SARS-CoV-2 nucleocapsid interactors versus GFP control in unstressed human A549 cells (SILAC anti-His pull-down)

SILAC-labelled human A549 lung carcinoma cells were transiently transfected with either GFP-His-tagged SARS-CoV-2 nucleocapsid (N) protein or a GFP-His control and left unstressed. Lysates were immunoprecipitated with anti-His antibodies to capture the tagged proteins and the host proteins bound to them. The nucleocapsid is an RNA-binding viral structural protein that packages the genome and has been reported to bind the stress granule scaffolds G3BP1 and G3BP2.

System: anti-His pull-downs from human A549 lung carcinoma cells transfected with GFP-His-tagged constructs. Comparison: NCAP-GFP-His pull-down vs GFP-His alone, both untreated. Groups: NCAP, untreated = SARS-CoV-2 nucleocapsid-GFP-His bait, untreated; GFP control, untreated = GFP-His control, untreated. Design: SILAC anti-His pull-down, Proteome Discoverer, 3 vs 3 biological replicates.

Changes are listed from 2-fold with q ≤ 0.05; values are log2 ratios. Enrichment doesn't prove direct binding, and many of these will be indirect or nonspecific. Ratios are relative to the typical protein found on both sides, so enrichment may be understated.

Of 751 proteins compared, 161 were enriched.

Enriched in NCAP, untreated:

| gene | log2 ratio |
| --- | --- |
| SNRPD3 | +6.7 |
| CAT | +5.7 |
| SQSTM1 | +5.2 |
| DBT | +5.0 |
| YY1 | +4.8 |
| MATR3 | +4.5 |
| LDHA | +4.0 |
| YWHAG | +3.9 |
| PBXIP1 | +3.9 |
| ABTB3 | +3.8 |
| HSP90AA1 | +3.6 |
| HSP90B1 | +3.6 |
| G3BP2 | +3.4 |
| NONO | +3.2 |
| FADS2 | +3.2 |
| GPI | +3.1 |
| FASN | +3.1 |
| G3BP1 | +3.0 |
| PFN1 | +3.0 |
| TMEM97 | +2.9 |
| ACLY | +2.9 |
| ETFB | +2.8 |
| EIF3L | +2.8 |
| EZR | +2.8 |
| LSG1 | +2.7 |
| MRPL11 | +2.6 |
| ENO1 | +2.4 |
| TJP3 | +2.4 |
| GFPT1 | +2.3 |
| RBMX | +2.3 |
| IMPDH2 | +2.3 |
| SFPQ | +2.2 |
| AKR1B10 | +2.2 |
| MAP4 | +2.2 |
| NTPCR | +2.2 |
| DNAJC13 | +2.2 |
| SMAD3 | +2.2 |
| TRIM56 | +2.1 |
| MAP1B | +2.1 |
| AKR1C3 | +2.1 |
| HSP90AB1 | +2.1 |
| FUBP3 | +2.1 |
| DDOST | +2.0 |
| ALYREF | +2.0 |
| UPF1 | +1.9 |
| MRPS27 | +1.9 |
| YME1L1 | +1.9 |
| MYOF | +1.9 |
| GAPDH | +1.9 |
| AKR1C2 | +1.8 |
| ACSL3 | +1.8 |
| MRPS15 | +1.7 |
| AIFM1 | +1.7 |
| HSD17B12 | +1.7 |
| DHCR7 | +1.7 |
| CPS1 | +1.6 |
| DRG1 | +1.6 |
| NAMPT | +1.6 |
| KPNB1 | +1.6 |
| RAN | +1.6 |
| ABCC2 | +1.6 |
| DNAJA3 | +1.6 |
| HSPB1 | +1.5 |
| CDK9 | +1.5 |
| PNO1 | +1.5 |
| LAMC1 | +1.5 |
| DDX21 | +1.5 |
| ANXA1 | +1.5 |
| SMC2 | +1.5 |
| MRPS23 | +1.5 |
| MTDH | +1.5 |
| MVP | +1.4 |
| USP34 | +1.4 |
| MRPS26 | +1.4 |
| SLC3A2 | +1.4 |
| CISD3 | +1.4 |
| HSD17B11 | +1.4 |
| PABPC4 | +1.4 |
| UQCRC2 | +1.3 |
| ABCF1 | +1.3 |
| RAB11B | +1.3 |
| CHCHD3 | +1.3 |
| YWHAE | +1.3 |
| RARS1 | +1.3 |
| PPIA | +1.3 |
| CAVIN1 | +1.3 |
| ACADM | +1.3 |
| DNAJC10 | +1.3 |
| STT3B | +1.3 |
| IMMT | +1.3 |
| TMEM160 | +1.3 |
| SLC39A10 | +1.3 |
| SLC25A22 | +1.3 |
| SLC25A10 | +1.3 |
| DDX28 | +1.3 |
| PPP1CA | +1.2 |
| MRPS2 | +1.2 |
| DAP3 | +1.2 |
| ALDH3B1 | +1.2 |
| HNRNPC | +1.2 |
| CCT8 | +1.2 |
| PFKP | +1.2 |
| TSR1 | +1.2 |
| OAS3 | +1.1 |
| AGPS | +1.1 |
| NQO1 | +1.1 |
| GNAS | +1.1 |
| QARS1 | +1.1 |
| TFB1M | +1.1 |
| LIG3 | +1.1 |
| MAGT1 | +1.1 |
| RAB10 | +1.1 |
| RBM39 | +1.0 |
| GRWD1 | +1.0 |
| RPS27A | +1.0 |
| RPN1 | +1.0 |
| RAB1A | +1.0 |
| CALR | +1.0 |

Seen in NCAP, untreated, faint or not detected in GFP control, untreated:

| gene name | replicates detected |
| --- | --- |
| P4HB | 3/3 |
| DHX29 | 3/3 |
| EPHX1 | 3/3 |
| GTF2A2 | 3/3 |
| PDIA3 | 3/3 |
| ETFA | 3/3 |
| SLC39A6 | 3/3 |
| PDIA4 | 3/3 |
| PTGES3 | 3/3 |
| CANX | 3/3 |
| SEC63 | 3/3 |
| NUFIP2 | 3/3 |
| DCAF7 | 3/3 |
| MRPS9 | 3/3 |
| SFXN3 | 3/3 |
| PGK1 | 3/3 |
| PIP4K2C | 3/3 |
| EIF3D | 3/3 |
| GSTP1 | 3/3 |
| CCT3 | 3/3 |
| AGK | 3/3 |
| HSPA2 | 3/3 |
| LDHB | 3/3 |
| SLC2A1 | 3/3 |
| NME3 | 3/3 |
| YWHAB | 3/3 |
| SLC25A12 | 3/3 |
| SFXN1 | 3/3 |
| SLC12A2 | 3/3 |
| HSD17B10 | 3/3 |
| COL1A1 | 3/3 |
| SF3B3 | 3/3 |
| ABCD3 | 3/3 |
| FNDC3B | 3/3 |
| TBCB | 3/3 |
| PPP1CC | 3/3 |
| MCM7 | 3/3 |
| LRCH1 | 3/3 |
| DYNC1H1 | 3/3 |
| IQGAP2 | 3/3 |
| SCD | 3/3 |
| DHX57 | 3/3 |
| STAU2 | 3/3 |

The stress granule proteins G3BP1, G3BP2 and NUFIP2 are enriched with the nucleocapsid even without stress, along with the nuclear RNA-binding proteins NONO and MATR3. HSP90 isoforms and ER folding factors (P4HB, PDIA3, PDIA4, CANX) also co-purify, which may partly reflect chaperone handling of the overexpressed fusion protein rather than specific partnerships.